## Rattus norvegicus Mier1, Mesoderm induction early response protein 1

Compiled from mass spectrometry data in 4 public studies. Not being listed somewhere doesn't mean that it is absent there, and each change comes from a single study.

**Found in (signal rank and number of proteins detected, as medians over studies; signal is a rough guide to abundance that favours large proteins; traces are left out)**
* thymus — rank 1400 of 3800 (1 study)
* heart primordium — rank 2500 of 7200 (1 study)
* primitive heart tube — rank 3300 of 7100 (1 study)
* bone marrow mesenchymal stromal cells — rank 4300 of 7300 (1 study)

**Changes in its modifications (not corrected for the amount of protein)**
* S130 phosphorylation (E9PT68): hyperosmotic stress vs untreated [differentiated rat L6 myotubes]: 3× lower (n=3)
* S369 phosphorylation (E9PT68): hyperosmotic stress vs untreated [differentiated rat L6 myotubes]: 1.6× lower (n=3)
* S372 phosphorylation (E9PT68): thapsigargin vs untreated [differentiated rat L6 myotubes]: 1.5× lower (n=4)
* S372 phosphorylation (E9PT68): hyperosmotic stress vs untreated [differentiated rat L6 myotubes]: 1.6× lower (n=3)